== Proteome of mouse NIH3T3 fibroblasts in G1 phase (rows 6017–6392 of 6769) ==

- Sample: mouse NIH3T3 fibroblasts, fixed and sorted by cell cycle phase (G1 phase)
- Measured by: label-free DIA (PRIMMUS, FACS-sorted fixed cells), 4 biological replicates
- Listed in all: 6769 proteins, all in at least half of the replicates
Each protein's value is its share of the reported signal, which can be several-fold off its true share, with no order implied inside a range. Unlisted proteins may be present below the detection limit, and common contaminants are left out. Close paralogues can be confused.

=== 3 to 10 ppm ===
- Abraxas1 – BRCA1-A complex subunit Abraxas 1
- Acad10 – Acyl-CoA dehydrogenase family member 10
- Acsl6 – Long-chain-fatty-acid--CoA ligase 6
- Adissp – Adipose-secreted signaling protein
- Aff1 – AF4/FMR2 family member 1
- Agap1 – Arf-GAP with GTPase, ANK repeat and PH domain-containing protein 1
- Akr1c18 – Aldo-keto reductase family 1 member C18
- Aktip – AKT-interacting protein
- Amot – Angiomotin
- Angel2 – Protein angel homolog 2
- Ankrd52 – Serine/threonine-protein phosphatase 6 regulatory ankyrin repeat subunit C
- Ano8 – Anoctamin-8
- Ap4b1 – AP-4 complex subunit beta-1
- Ap5z1 – AP-5 complex subunit zeta-1
- Apc – Adenomatous polyposis coli protein
- Arhgap30 – Rho GTPase-activating protein 30
- Arhgap31 – Rho GTPase-activating protein 31
- Arhgef28 – Rho guanine nucleotide exchange factor 28
- Arid4b – AT-rich interactive domain-containing protein 4B
- Asnsd1 – Asparagine synthetase domain-containing protein 1
- Atat1 – Alpha-tubulin N-acetyltransferase 1
- Atf6 – Cyclic AMP-dependent transcription factor ATF-6 alpha
- Atp11a – Phospholipid-transporting ATPase IH
- Atpsckmt – ATP synthase subunit C lysine N-methyltransferase
- Atrnl1 – Attractin-like protein 1
- Atxn1l – Ataxin-1-like
- B1ARW8 – Uncharacterized protein C1orf122 homolog
- Banp – Protein BANP
- Bcl2l2 – Bcl-2-like protein 2
- Bfar – Bifunctional apoptosis regulator
- Birc2 – Baculoviral IAP repeat-containing protein 2
- Birc5 – Baculoviral IAP repeat-containing protein 5
- Bloc1s6 – Biogenesis of lysosome-related organelles complex 1 subunit 6
- Bmp1 – Bone morphogenetic protein 1
- Borcs5 – BLOC-1-related complex subunit 5
- Brd9 – Bromodomain-containing protein 9
- Brf1 – Transcription factor IIIB 90 kDa subunit
- Brip1 – Fanconi anemia group J protein homolog
- Brpf3 – Bromodomain and PHD finger-containing protein 3
- Brsk2 – Serine/threonine-protein kinase BRSK2
- Cacnb3 – Voltage-dependent L-type calcium channel subunit beta-3
- Camk4 – Calcium/calmodulin-dependent protein kinase type IV
- Casp9 – Caspase-9
- Ccdc85c – Coiled-coil domain-containing protein 85C
- Ccdc90b – Coiled-coil domain-containing protein 90B, mitochondrial
- Ccnd3 – G1/S-specific cyclin-D3
- Ccne1 – G1/S-specific cyclin-E1
- Cdan1 – Codanin-1
- Cdc25a – M-phase inducer phosphatase 1
- Cdk10 – Cyclin-dependent kinase 10
- Cdk5rap1 – Mitochondrial tRNA methylthiotransferase CDK5RAP1
- Cenpo – Centromere protein O
- Cenpp – Centromere protein P
- Cenpu – Centromere protein U
- Cep162 – Centrosomal protein of 162 kDa
- Cep290 – Centrosomal protein of 290 kDa
- Cfap298 – Cilia- and flagella-associated protein 298
- Chd9 – Chromodomain-helicase-DNA-binding protein 9
- Cibar1 – CBY1-interacting BAR domain-containing protein 1
- Cnnm2 – Metal transporter CNNM2
- Cnnm3 – Metal transporter CNNM3
- Coq6 – Ubiquinone biosynthesis monooxygenase COQ6, mitochondrial
- Coq8b – Atypical kinase COQ8B, mitochondrial
- Coro2a – Coronin-2A
- Cox16 – Cytochrome c oxidase assembly protein COX16 homolog, mitochondrial
- Cox19 – Cytochrome c oxidase assembly protein COX19
- Creg1 – Protein CREG1
- Crtc1 – CREB-regulated transcription coactivator 1
- Crtc3 – CREB-regulated transcription coactivator 3
- Cry2 – Cryptochrome-2
- Crybg3 – Beta/gamma crystallin domain-containing protein 3
- Cyp1b1 – Cytochrome P450 1B1
- Cyth2 – Cytohesin-2
- Dcaf15 – DDB1- and CUL4-associated factor 15
- Dcaf6 – DDB1- and CUL4-associated factor 6
- Dcun1d3 – DCN1-like protein 3
- Ddt – D-dopachrome decarboxylase
- Depdc5 – GATOR1 complex protein DEPDC5
- Dffa – DNA fragmentation factor subunit alpha
- Dgka – Diacylglycerol kinase alpha
- Dgkd – Diacylglycerol kinase delta
- Dipk1b – Divergent protein kinase domain 1B
- Dixdc1 – Dixin
- Dnajc16 – DnaJ homolog subfamily C member 16
- Dnajc25 – DnaJ homolog subfamily C member 25
- Dop1b – Protein DOP1B
- Dpp4 – Dipeptidyl peptidase 4
- Dus1l – tRNA-dihydrouridine(16/17) synthase [NAD(P)(+)]-like
- Dync2li1 – Cytoplasmic dynein 2 light intermediate chain 1
- Eef1akmt4 – EEF1A lysine methyltransferase 4
- Eef2kmt – Protein-lysine N-methyltransferase EEF2KMT
- Eeig2 – EEIG family member 2
- Elmod2 – ELMO domain-containing protein 2
- Elovl1 – Very long chain fatty acid elongase 1
- Endog – Endonuclease G, mitochondrial
- Epb41l5 – Band 4.1-like protein 5
- Ercc5 – DNA excision repair protein ERCC-5
- Exoc6 – Exocyst complex component 6
- Fam120b – Constitutive coactivator of peroxisome proliferator-activated receptor gamma
- Fam204a – Protein FAM204A
- Fam76a – Protein FAM76A
- Fars2 – Phenylalanine--tRNA ligase, mitochondrial
- Fbln5 – Fibulin-5
- Fbrs – Probable fibrosin-1
- Fbxl15 – F-box/LRR-repeat protein 15
- Fig4 – Polyphosphoinositide phosphatase
- Fkbp14 – Peptidyl-prolyl cis-trans isomerase FKBP14
- Foxg1 – Forkhead box protein G1
- Gabarap – Gamma-aminobutyric acid receptor-associated protein
- Galnt17 – Polypeptide N-acetylgalactosaminyltransferase 17
- Galnt4 – Polypeptide N-acetylgalactosaminyltransferase 4
- Gbp6 – Guanylate-binding protein 6
- Gdap2 – Ganglioside-induced differentiation-associated protein 2
- Gdpgp1 – GDP-D-glucose phosphorylase 1
- Ggh – Gamma-glutamyl hydrolase
- Ggnbp2 – Gametogenetin-binding protein 2
- Gid4 – Glucose-induced degradation protein 4 homolog
- Glcci1 – Glucocorticoid-induced transcript 1 protein
- Gmpr – GMP reductase 1
- Gnptg – N-acetylglucosamine-1-phosphotransferase subunit gamma
- Gpam – Glycerol-3-phosphate acyltransferase 1, mitochondrial
- Gpd1l – Glycerol-3-phosphate dehydrogenase 1-like protein
- Grhl2 – Grainyhead-like protein 2 homolog
- Grpel2 – GrpE protein homolog 2, mitochondrial
- Gstcd – Glutathione S-transferase C-terminal domain-containing protein
- Gtpbp10 – GTP-binding protein 10
- Gtpbp8 – GTP-binding protein 8
- Gxylt1 – Glucoside xylosyltransferase 1
- Habp4 – Intracellular hyaluronan-binding protein 4
- Haus2 – HAUS augmin-like complex subunit 2
- Hdhd3 – Haloacid dehalogenase-like hydrolase domain-containing protein 3
- Hmg20b – SWI/SNF-related matrix-associated actin-dependent regulator of chromatin subfamily E member 1-related
- Hmgcr – 3-hydroxy-3-methylglutaryl-coenzyme A reductase
- Hoxa5 – Homeobox protein Hox-A5
- Ice2 – Little elongation complex subunit 2
- Icmt – Protein-S-isoprenylcysteine O-methyltransferase
- Ifi203 – Interferon-activable protein 203
- Ift140 – Intraflagellar transport protein 140 homolog
- Ift81 – Intraflagellar transport protein 81 homolog
- Il1rl1 – Interleukin-1 receptor-like 1
- Ing2 – Inhibitor of growth protein 2
- Ing4 – Inhibitor of growth protein 4
- Ino80d – INO80 complex subunit D
- Irs2 – Insulin receptor substrate 2
- Jade2 – E3 ubiquitin-protein ligase Jade-2
- Kansl2 – KAT8 regulatory NSL complex subunit 2
- Kat14 – Cysteine-rich protein 2-binding protein
- Kat5 – Histone acetyltransferase KAT5
- Kdm8 – Bifunctional peptidase and arginyl-hydroxylase JMJD5
- Kif13a – Kinesin-like protein KIF13A
- Kifc3 – Kinesin-like protein KIFC3
- Kptn – KICSTOR complex protein kaptin
- Krtcap2 – Dolichyl-diphosphooligosaccharide--protein glycosyltransferase subunit KCP2
- L3mbtl3 – Lethal(3)malignant brain tumor-like protein 3
- Lactb – Serine beta-lactamase-like protein LACTB, mitochondrial
- Lama5 – Laminin subunit alpha-5
- Lamtor4 – Ragulator complex protein LAMTOR4
- Lgals3bp – Galectin-3-binding protein
- Lin54 – Protein lin-54 homolog
- Lin9 – Protein lin-9 homolog
- Lmbrd2 – G-protein coupled receptor-associated protein LMBRD2
- Lmcd1 – LIM and cysteine-rich domains protein 1
- Lrp6 – Low-density lipoprotein receptor-related protein 6
- Lrrcc1 – Leucine-rich repeat and coiled-coil domain-containing protein 1
- Maco1 – Macoilin
- Macrod1 – ADP-ribose glycohydrolase MACROD1
- Magee1 – Melanoma-associated antigen E1
- Magi1 – Membrane-associated guanylate kinase, WW and PDZ domain-containing protein 1
- Mapk11 – Mitogen-activated protein kinase 11
- Marchf6 – E3 ubiquitin-protein ligase MARCHF6
- Mb21d2 – Nucleotidyltransferase MB21D2
- Mbip – MAP3K12-binding inhibitory protein 1
- Med13l – Mediator of RNA polymerase II transcription subunit 13-like
- Mettl4 – N(6)-adenine-specific methyltransferase METTL4
- Mettl5 – rRNA N(6)-adenosine-methyltransferase METTL5
- Mettl8 – tRNA N(3)-cytidine methyltransferase METTL8, mitochondrial
- Mex3c – RNA-binding E3 ubiquitin-protein ligase MEX3C
- Mgrn1 – E3 ubiquitin-protein ligase MGRN1
- Mindy2 – Ubiquitin carboxyl-terminal hydrolase MINDY-2
- Mitd1 – MIT domain-containing protein 1
- Mnt – Max-binding protein MNT
- Mocos – Molybdenum cofactor sulfurase
- Mrm1 – rRNA methyltransferase 1, mitochondrial
- Mrpl51 – Large ribosomal subunit protein mL51
- Mtbp – Mdm2-binding protein
- Mtcl2 – Microtubule cross-linking factor 2
- Mtfr2 – Mitochondrial fission regulator 2
- Mtif3 – Translation initiation factor IF-3, mitochondrial
- Mtnd4 – NADH-ubiquinone oxidoreductase chain 4
- Mto1 – 5-taurinomethyluridine-[tRNA] synthase subunit MTO1, mitochondrial
- Mus81 – Structure-specific endonuclease subunit MUS81
- Mvb12b – Multivesicular body subunit 12B
- Myo19 – Unconventional myosin-XIX
- Nacc2 – Nucleus accumbens-associated protein 2
- Nagpa – N-acetylglucosamine-1-phosphodiester alpha-N-acetylglucosaminidase
- Ndufaf6 – NADH dehydrogenase (ubiquinone) complex I, assembly factor 6
- Nek4 – Serine/threonine-protein kinase Nek4
- Nfatc3 – Nuclear factor of activated T-cells, cytoplasmic 3
- Nol4l – Nucleolar protein 4-like
- Nsmaf – Protein FAN
- Nsun6 – tRNA (cytosine(72)-C(5))-methyltransferase NSUN6
- Nthl1 – Endonuclease III-like protein 1
- Nudt12 – NAD-capped RNA hydrolase NUDT12
- Nudt22 – Uridine diphosphate glucose pyrophosphatase NUDT22
- Obi1 – ORC ubiquitin ligase 1
- Odf2 – Outer dense fiber protein 2
- Ofd1 – Centriole and centriolar satellite protein OFD1
- Optn – Optineurin
- Ormdl1 – ORM1-like protein 1
- Osbpl10 – Oxysterol-binding protein-related protein 10
- Otud5 – OTU domain-containing protein 5
- Parp14 – Protein mono-ADP-ribosyltransferase PARP14
- Pars2 – Probable proline--tRNA ligase, mitochondrial
- Pcgf6 – Polycomb group RING finger protein 6
- Pcyt2 – Ethanolamine-phosphate cytidylyltransferase
- Pde4d – 3',5'-cyclic-AMP phosphodiesterase 4D
- Pgap1 – GPI inositol-deacylase
- Pheta1 – Sesquipedalian-1
- Phf1 – PHD finger protein 1
- Phf21a – PHD finger protein 21A
- Phf8 – Histone lysine demethylase PHF8
- Phospho2 – Pyridoxal phosphate phosphatase PHOSPHO2
- Pigo – GPI ethanolamine phosphate transferase 3, catalytic subunit
- Pik3cg – Phosphatidylinositol 4,5-bisphosphate 3-kinase catalytic subunit gamma isoform
- Pip5k1c – Phosphatidylinositol 4-phosphate 5-kinase type-1 gamma
- Plekhm1 – Pleckstrin homology domain-containing family M member 1
- Plpp1 – Phospholipid phosphatase 1
- Plxna2 – Plexin-A2
- Pnkd – Probable thioesterase PNKD
- Pnpla8 – Calcium-independent phospholipase A2-gamma
- Poc5 – Centrosomal protein POC5
- Polr1h – DNA-directed RNA polymerase I subunit RPA12
- Polr3g – DNA-directed RNA polymerase III subunit RPC7
- Pomt1 – Protein O-mannosyl-transferase 1
- Pou2f1 – POU domain, class 2, transcription factor 1
- Ppp2r3c – Serine/threonine-protein phosphatase 2A regulatory subunit B'' subunit gamma
- Ppp2r3d – Serine/threonine-protein phosphatase 2A regulatory subunit B'' subunit delta
- Prr11 – Proline-rich protein 11
- Prxl2a – Peroxiredoxin-like 2A
- Psmg4 – Proteasome assembly chaperone 4
- Pter – N-acetyltaurine hydrolase
- Ptpn13 – Tyrosine-protein phosphatase non-receptor type 13
- Pyroxd1 – Pyridine nucleotide-disulfide oxidoreductase domain-containing protein 1
- Q91WD4 – UPF0415 protein C7orf25 homolog
- Q99KU6 – Bombesin receptor-activated protein C6orf89 homolog
- Rab40c – Ras-related protein Rab-40C
- Rad17 – Cell cycle checkpoint protein RAD17
- Rad51c – DNA repair protein RAD51 homolog 3
- Rad54l – DNA repair and recombination protein RAD54-like
- Rarg – Retinoic acid receptor gamma
- Rassf8 – Ras association domain-containing protein 8
- Rbm47 – RNA-binding protein 47
- Rcc1l – RCC1-like G exchanging factor-like protein
- Rcor2 – REST corepressor 2
- Reep6 – Receptor expression-enhancing protein 6
- Retreg3 – Reticulophagy regulator 3
- Rexo1 – RNA exonuclease 1 homolog
- Rftn2 – Raftlin-2
- Rfxap – Regulatory factor X-associated protein
- Rgs10 – Regulator of G-protein signaling 10
- Rgs12 – Regulator of G-protein signaling 12
- Ric1 – Guanine nucleotide exchange factor subunit RIC1
- Ric8b – Chaperone Ric-8B
- Rnf170 – E3 ubiquitin-protein ligase RNF170
- Rnf26 – E3 ubiquitin-protein ligase RNF26
- Rrm2b – Ribonucleoside-diphosphate reductase subunit M2 B
- Rtn4ip1 – NAD(P)H oxidoreductase RTN4IP1, mitochondrial
- Rufy3 – Protein RUFY3
- S100a16 – Protein S100-A16
- Samd9l – Sterile alpha motif domain-containing protein 9-like
- Sash1 – SAM and SH3 domain-containing protein 1
- Sav1 – Protein salvador homolog 1
- Sc5d – Lathosterol oxidase
- Sdc2 – Syndecan-2
- Selenos – Selenoprotein S
- Selenot – Thioredoxin reductase-like selenoprotein T
- Serinc1 – Serine incorporator 1
- Serpine1 – Plasminogen activator inhibitor 1
- Sez6l2 – Seizure 6-like protein 2
- Sfmbt1 – Scm-like with four MBT domains protein 1
- Sgms1 – Phosphatidylcholine:ceramide cholinephosphotransferase 1
- Shroom3 – Protein Shroom3
- Sirt5 – NAD-dependent protein deacylase sirtuin-5, mitochondrial
- Six4 – Homeobox protein SIX4
- Ska1 – SKA complex subunit 1
- Ska2 – SKA complex subunit 2
- Skt – Sickle tail protein
- Slc23a2 – Solute carrier family 23 member 2
- Slc27a1 – Long-chain fatty acid transport protein 1
- Slc35c1 – GDP-fucose transporter 1
- Slc7a6 – Y+L amino acid transporter 2
- Smc1b – Structural maintenance of chromosomes protein 1B
- Smim12 – Small integral membrane protein 12
- Smim7 – Small integral membrane protein 7
- Smyd4 – Protein-lysine N-methyltransferase SMYD4
- Snapc4 – snRNA-activating protein complex subunit 4
- Snx16 – Sorting nexin-16
- Snx19 – Sorting nexin-19
- Snx33 – Sorting nexin-33
- Snx8 – Sorting nexin-8
- Sp100 – Nuclear autoantigen Sp-100
- Sp2 – Transcription factor Sp2
- Spindoc – Spindlin interactor and repressor of chromatin-binding protein
- Stau2 – Double-stranded RNA-binding protein Staufen homolog 2
- Stk11 – Serine/threonine-protein kinase STK11
- Stk11ip – Serine/threonine-protein kinase 11-interacting protein
- Stk39 – STE20/SPS1-related proline-alanine-rich protein kinase
- Sts – Steryl-sulfatase
- Susd2 – Sushi domain-containing protein 2
- Sytl2 – Synaptotagmin-like protein 2
- Taf1a – TATA box-binding protein-associated factor RNA polymerase I subunit A
- Taf1b – TATA box-binding protein-associated factor RNA polymerase I subunit B
- Tbc1d13 – TBC1 domain family member 13
- Tbc1d25 – TBC1 domain family member 25
- Tbc1d31 – TBC1 domain family member 31
- Tceal9 – Transcription elongation factor A protein-like 9
- Tecpr1 – Tectonin beta-propeller repeat-containing protein 1
- Tep1 – Telomerase protein component 1
- Terf1 – Telomeric repeat-binding factor 1
- Tex30 – Testis-expressed protein 30
- Tfap2c – Transcription factor AP-2 gamma
- Tfe3 – Transcription factor E3
- Tgif1 – Homeobox protein TGIF1
- Thap4 – Peroxynitrite isomerase THAP4
- Thumpd2 – U6 snRNA (guanine-N(2))-methyltransferase THUMPD2
- Timp2 – Metalloproteinase inhibitor 2
- Tinf2 – TERF1-interacting nuclear factor 2
- Tjp3 – Tight junction protein ZO-3
- Tm7sf3 – Transmembrane 7 superfamily member 3
- Tmem242 – Transmembrane protein 242
- Tnk2 – Activated CDC42 kinase 1
- Togaram1 – TOG array regulator of axonemal microtubules protein 1
- Tom1l1 – TOM1-like protein 1
- Topors – E3 ubiquitin-protein ligase Topors
- Tprkb – EKC/KEOPS complex subunit Tprkb
- Tpst1 – Protein-tyrosine sulfotransferase 1
- Traf3ip1 – TRAF3-interacting protein 1
- Trdmt1 – tRNA (cytosine(38)-C(5))-methyltransferase
- Trim41 – E3 ubiquitin-protein ligase TRIM41
- Trpm7 – Transient receptor potential cation channel subfamily M member 7
- Tsc1 – Hamartin
- Tspan11 – Tetraspanin-11
- Tstd3 – Thiosulfate sulfurtransferase/rhodanese-like domain-containing protein 3
- Ttc19 – Tetratricopeptide repeat protein 19, mitochondrial
- Ttc28 – Tetratricopeptide repeat protein 28
- Tuba8 – Tubulin alpha-8 chain
- Ubn1 – Ubinuclein-1
- Ugt1a7 – UDP-glucuronosyltransferase 1A7
- Uros – Uroporphyrinogen-III synthase
- Usb1 – U6 snRNA phosphodiesterase 1
- Usp22 – Ubiquitin carboxyl-terminal hydrolase 22
- Usp30 – Ubiquitin carboxyl-terminal hydrolase 30
- Utp14b – U3 small nucleolar RNA-associated protein 14 homolog B
- Utp23 – rRNA-processing protein UTP23 homolog
- Vangl1 – Vang-like protein 1
- Vezt – Vezatin
- Wdcp – WD repeat and coiled-coil-containing protein
- Wdr19 – WD repeat-containing protein 19
- Wdr47 – WD repeat-containing protein 47
- Wdr90 – WD repeat-containing protein 90
- Wrn – Bifunctional 3'-5' exonuclease/ATP-dependent helicase WRN
- Xiap – E3 ubiquitin-protein ligase XIAP
- Xylt2 – Xylosyltransferase 2
- Zcchc3 – Zinc finger CCHC domain-containing protein 3
- Zcchc7 – Zinc finger CCHC domain-containing protein 7
- Zdhhc21 – Palmitoyltransferase ZDHHC21
- Zdhhc6 – Palmitoyltransferase ZDHHC6
- Zfand1 – AN1-type zinc finger protein 1
- Zfyve26 – Zinc finger FYVE domain-containing protein 26
- Zfyve27 – Protrudin
- Zmat3 – Zinc finger matrin-type protein 3
- Zmat5 – Zinc finger matrin-type protein 5
- Znf330 – Zinc finger protein 330
- Znf503 – Zinc finger protein 503
- Znf654 – Zinc finger protein 654
- Znf865 – Zinc finger protein 865